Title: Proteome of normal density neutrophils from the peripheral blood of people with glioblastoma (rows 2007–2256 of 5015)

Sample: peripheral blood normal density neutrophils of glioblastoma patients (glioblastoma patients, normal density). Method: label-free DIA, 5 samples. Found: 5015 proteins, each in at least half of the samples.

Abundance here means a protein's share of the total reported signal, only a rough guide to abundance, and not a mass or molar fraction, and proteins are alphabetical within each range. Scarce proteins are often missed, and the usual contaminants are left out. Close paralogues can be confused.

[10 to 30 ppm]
Gene	Protein
A1BG	Alpha-1B-glycoprotein
AAK1	AP2-associated protein kinase 1
ABHD16A	Phosphatidylserine lipase ABHD16A
ACP2	Lysosomal acid phosphatase
ACTR10	Actin-related protein 10
ADA	Adenosine deaminase
ADGRE2	Adhesion G protein-coupled receptor E2
AGK	Acylglycerol kinase, mitochondrial
AGPAT2	1-acyl-sn-glycerol-3-phosphate acyltransferase beta
AIMP2	Aminoacyl tRNA synthase complex-interacting multifunctional protein 2
ALDH3A2	Aldehyde dehydrogenase family 3 member A2
AMDHD2	N-acetylglucosamine-6-phosphate deacetylase
ANTXR2	Anthrax toxin receptor 2
ARAF	Serine/threonine-protein kinase A-Raf
ARHGAP17	Rho GTPase-activating protein 17
ARHGAP18	Rho GTPase-activating protein 18
ARID3A	AT-rich interactive domain-containing protein 3A
ATP5ME	ATP synthase F(0) complex subunit e, mitochondrial
ATP8B4	Probable phospholipid-transporting ATPase IM
BABAM2	BRISC and BRCA1-A complex member 2
BAG6	Large proline-rich protein BAG6
BZW2	eIF5-mimic protein 1
CA2	Carbonic anhydrase 2
CAPRIN1	Caprin-1
CBX1	Chromobox protein homolog 1
CC2D1A	Coiled-coil and C2 domain-containing protein 1A
CD48	CD48 antigen
CDK2	Cyclin-dependent kinase 2
CDKN2AIP	CDKN2A-interacting protein
CEBPB	CCAAT/enhancer-binding protein beta
CHCHD3	MICOS complex subunit MIC19
CHID1	Chitinase domain-containing protein 1
CHMP3	Charged multivesicular body protein 3
CHORDC1	Cysteine and histidine-rich domain-containing protein 1
CIAO1	Probable cytosolic iron-sulfur protein assembly protein CIAO1
CLEC5A	C-type lectin domain family 5 member A
COPS3	COP9 signalosome complex subunit 3
COPZ1	Coatomer subunit zeta-1
COX6B1	Cytochrome c oxidase subunit 6B1
CPSF7	Cleavage and polyadenylation specificity factor subunit 7
CRYL1	Lambda-crystallin homolog
CSDE1	Cold shock domain-containing protein E1
CTBP1	C-terminal-binding protein 1
CTBP2	C-terminal-binding protein 2
CUL1	Cullin-1
CUTC	Copper homeostasis protein cutC homolog
CXCR1	C-X-C chemokine receptor type 1
CYLD	Ubiquitin carboxyl-terminal hydrolase CYLD
CYSTM1	Cysteine-rich and transmembrane domain-containing protein 1
CYTH4	Cytohesin-4
DARS2	Aspartate--tRNA ligase, mitochondrial
DCK	Deoxycytidine kinase
DCUN1D1	DCN1-like protein 1
DENND10	DENN domain-containing protein 10
DENND4B	DENN domain-containing protein 4B
DENR	Density-regulated protein
DHRS1	Dehydrogenase/reductase SDR family member 1
DMXL2	DmX-like protein 2
DNPEP	Aspartyl aminopeptidase
DOK1	Docking protein 1
EDC4	Enhancer of mRNA-decapping protein 4
EIF1	Eukaryotic translation initiation factor 1
EIF2A	Eukaryotic translation initiation factor 2A
EIF3G	Eukaryotic translation initiation factor 3 subunit G
EIF3J	Eukaryotic translation initiation factor 3 subunit J
ELMOD2	ELMO domain-containing protein 2
ENSA	Alpha-endosulfine
ENTPD1	Ectonucleoside triphosphate diphosphohydrolase 1
ERBIN	Erbin
ERMP1	Endoplasmic reticulum metallopeptidase 1
F11R	Junctional adhesion molecule A
FCER1G	High affinity immunoglobulin epsilon receptor subunit gamma
FHIP2A	FHF complex subunit HOOK interacting protein 2A
FHL3	Four and a half LIM domains protein 3
FPGT	Fucose-1-phosphate guanylyltransferase
GALC	Galactocerebrosidase
GALNT2	Polypeptide N-acetylgalactosaminyltransferase 2
GBF1	Golgi-specific brefeldin A-resistance guanine nucleotide exchange factor 1
GGA3	ADP-ribosylation factor-binding protein GGA3
GHITM	Growth hormone-inducible transmembrane protein
GLRX3	Glutaredoxin-3
GMDS	GDP-mannose 4,6 dehydratase
GOLGA3	Golgin subfamily A member 3
GPAT3	Glycerol-3-phosphate acyltransferase 3
HBS1L	HBS1-like protein
HDGFL2	Hepatoma-derived growth factor-related protein 2
HDHD2	Haloacid dehalogenase-like hydrolase domain-containing protein 2
HEATR5B	HEAT repeat-containing protein 5B
HIP1R	Huntingtin-interacting protein 1-related protein
HMGN1	Non-histone chromosomal protein HMG-14
HMOX2	Heme oxygenase 2
HPCAL1	Hippocalcin-like protein 1
IGHA2	Immunoglobulin heavy constant alpha 2
IGHG3	Immunoglobulin heavy constant gamma 3
IKBKG	NF-kappa-B essential modulator
INPP4A	Inositol polyphosphate-4-phosphatase type I A
INPPL1	Phosphatidylinositol 3,4,5-trisphosphate 5-phosphatase 2
IRAG2	Inositol 1,4,5-triphosphate receptor associated 2
IRAK4	Interleukin-1 receptor-associated kinase 4
ITCH	E3 ubiquitin-protein ligase Itchy homolog
ITGA9	Integrin alpha-9
IVD	Isovaleryl-CoA dehydrogenase, mitochondrial
IVNS1ABP	Influenza virus NS1A-binding protein
JUP	Junction plakoglobin
KDM3B	Lysine-specific demethylase 3B
LACTB	Serine beta-lactamase-like protein LACTB, mitochondrial
LAMTOR4	Ragulator complex protein LAMTOR4
LCLAT1	Lysocardiolipin acyltransferase 1
LILRA2	Leukocyte immunoglobulin-like receptor subfamily A member 2
LONP1	Lon protease homolog, mitochondrial
LPCAT1	Lysophosphatidylcholine acyltransferase 1
LRPPRC	Leucine-rich PPR motif-containing protein, mitochondrial
LRRC59	Leucine-rich repeat-containing protein 59
LSM14A	Protein LSM14 homolog A
LSM3	U6 snRNA-associated Sm-like protein LSm3
LST1	Leukocyte-specific transcript 1 protein
MAGT1	Dolichyl-diphosphooligosaccharide--protein glycosyltransferase subunit MAGT1
MAPRE3	Microtubule-associated protein RP/EB family member 3
MBOAT1	Membrane-bound glycerophospholipid O-acyltransferase 1
MESD	LRP chaperone MESD
MFAP1	Microfibrillar-associated protein 1
MGAT1	Alpha-1,3-mannosyl-glycoprotein 2-beta-N-acetylglucosaminyltransferase
MGST3	Glutathione S-transferase 3, mitochondrial
MICU2	Calcium uptake protein 2, mitochondrial
MPG	DNA-3-methyladenine glycosylase
MRI1	Methylthioribose-1-phosphate isomerase
MROH1	Maestro heat-like repeat-containing protein family member 1
MTCH2	Mitochondrial carrier homolog 2
MTOR	Serine/threonine-protein kinase mTOR
MTPN	Myotrophin
MTREX	Exosome RNA helicase MTR4
MYCBP	c-Myc-binding protein
NBAS	NBAS subunit of NRZ tethering complex
NCLN	BOS complex subunit NCLN
NDUFS3	NADH dehydrogenase [ubiquinone] iron-sulfur protein 3, mitochondrial
NFE2	Transcription factor NF-E2 45 kDa subunit
NIN	Ninein
NLRX1	NLR family member X1
NMNAT1	Nicotinamide/nicotinic acid mononucleotide adenylyltransferase 1
NUDT2	Bis(5'-nucleosyl)-tetraphosphatase [asymmetrical]
NUDT4	Diphosphoinositol polyphosphate phosphohydrolase 2
NUP153	Nuclear pore complex protein Nup153
NUTF2	Nuclear transport factor 2
OAS3	2'-5'-oligoadenylate synthase 3
OSBPL1A	Oxysterol-binding protein-related protein 1
OSBPL9	Oxysterol-binding protein-related protein 9
OSGEP	tRNA N6-adenosine threonylcarbamoyltransferase
OXCT1	Succinyl-CoA:3-ketoacid coenzyme A transferase 1, mitochondrial
PAFAH1B2	Platelet-activating factor acetylhydrolase IB subunit alpha2
PAPSS2	Bifunctional 3'-phosphoadenosine 5'-phosphosulfate synthase 2
PCTP	Phosphatidylcholine transfer protein
PEAK3	Protein PEAK3
PFKP	ATP-dependent 6-phosphofructokinase, platelet type
PGRMC2	Membrane-associated progesterone receptor component 2
PHGDH	D-3-phosphoglycerate dehydrogenase
PIK3C3	Phosphatidylinositol 3-kinase catalytic subunit type 3
PIK3R4	Phosphoinositide 3-kinase regulatory subunit 4
PNKP	Bifunctional polynucleotide phosphatase/kinase
PNN	Pinin
POGZ	Pogo transposable element with ZNF domain
PPFIA1	Liprin-alpha-1
PPME1	Protein phosphatase methylesterase 1
PPP2R5C	Serine/threonine-protein phosphatase 2A 56 kDa regulatory subunit gamma isoform
PPP6R3	Serine/threonine-protein phosphatase 6 regulatory subunit 3
PSIP1	PC4 and SFRS1-interacting protein
PSMB10	Proteasome subunit beta type-10
PSMB5	Proteasome subunit beta type-5
PSMD10	26S proteasome non-ATPase regulatory subunit 10
PSMD14	26S proteasome non-ATPase regulatory subunit 14
PTGR1	Prostaglandin reductase 1
QNG1	Queuosine 5'-phosphate N-glycosylase/hydrolase
RAB4A	Ras-related protein Rab-4A
RABGGTA	Geranylgeranyl transferase type-2 subunit alpha
RAE1	mRNA export factor RAE1
RALA	Ras-related protein Ral-A
RB1	Retinoblastoma-associated protein
RFXAP	Regulatory factor X-associated protein
RMDN1	Regulator of microtubule dynamics protein 1
RNF31	E3 ubiquitin-protein ligase RNF31
RNF40	E3 ubiquitin-protein ligase BRE1B
RPA2	Replication protein A 32 kDa subunit
RPL11	Large ribosomal subunit protein uL5
RPL27	Large ribosomal subunit protein eL27
RPL34	Large ribosomal subunit protein eL34
RPL35A	Large ribosomal subunit protein eL33
RPS28	Small ribosomal subunit protein eS28
RPS6KA2	Ribosomal protein S6 kinase alpha-2
RTCA	RNA 3'-terminal phosphate cyclase
RTRAF	RNA transcription, translation and transport factor protein
SCFD1	Sec1 family domain-containing protein 1
SEC61A1	Protein transport protein Sec61 subunit alpha isoform 1
SEPHS1	Selenide, water dikinase 1
SIRT5	NAD-dependent protein deacylase sirtuin-5, mitochondrial
SIRT7	NAD-dependent protein deacetylase sirtuin-7
SLC17A5	Sialin
SLC25A12	Electrogenic aspartate/glutamate antiporter SLC25A12, mitochondrial
SLC44A1	Choline transporter-like protein 1
SMARCE1	SWI/SNF-related matrix-associated actin-dependent regulator of chromatin subfamily E member 1
SMC4	Structural maintenance of chromosomes protein 4
SNAPIN	SNARE-associated protein Snapin
SNRPB2	U2 small nuclear ribonucleoprotein B''
SNX12	Sorting nexin-12
SPAG9	C-Jun-amino-terminal kinase-interacting protein 4
SPART	Spartin
SPNS1	Protein spinster homolog 1
SRP68	Signal recognition particle subunit SRP68
STK24	Serine/threonine-protein kinase 24
STK38L	Serine/threonine-protein kinase 38-like
STX11	Syntaxin-11
SUCLA2	Succinate--CoA ligase [ADP-forming] subunit beta, mitochondrial
SYNGR1	Synaptogyrin-1
TAF15	TATA-binding protein-associated factor 2N
TAP2	Antigen peptide transporter 2
TBC1D2	TBC1 domain family member 2A
TBC1D9B	TBC1 domain family member 9B
TECPR2	Tectonin beta-propeller repeat-containing protein 2
THOP1	Thimet oligopeptidase
TMA7	Translation machinery-associated protein 7
TMC6	Transmembrane channel-like protein 6
TMC8	Transmembrane channel-like protein 8
TMCC3	Transmembrane and coiled-coil domain protein 3
TMED2	Transmembrane emp24 domain-containing protein 2
TNFAIP6	Tumor necrosis factor-inducible gene 6 protein
TRABD	TraB domain-containing protein
TRAF3IP3	TRAF3-interacting JNK-activating modulator
TRAPPC10	Trafficking protein particle complex subunit 10
TRAPPC3	Trafficking protein particle complex subunit 3
TRAPPC5	Trafficking protein particle complex subunit 5
TRAPPC8	Trafficking protein particle complex subunit 8
TRIOBP	TRIO and F-actin-binding protein
TRNT1	CCA tRNA nucleotidyltransferase 1, mitochondrial
TTC1	Tetratricopeptide repeat protein 1
TUBGCP3	Gamma-tubulin complex component 3
U2AF1	Splicing factor U2AF 35 kDa subunit
U2SURP	U2 snRNP-associated SURP motif-containing protein
UBA5	Ubiquitin-like modifier-activating enzyme 5
UBE2D1	Ubiquitin-conjugating enzyme E2 D1
UBXN1	UBX domain-containing protein 1
UFC1	Ubiquitin-fold modifier-conjugating enzyme 1
USP8	Ubiquitin carboxyl-terminal hydrolase 8
VAV3	Guanine nucleotide exchange factor VAV3
VBP1	Prefoldin subunit 3
VKORC1	Vitamin K epoxide reductase complex subunit 1
VKORC1L1	Vitamin K epoxide reductase complex subunit 1-like protein 1
WASF2	Actin-binding protein WASF2
WDFY3	WD repeat and FYVE domain-containing protein 3
WDR11	WD repeat-containing protein 11
WDR37	WD repeat-containing protein 37
ZFYVE16	Zinc finger FYVE domain-containing protein 16
ZNF512	Zinc finger protein 512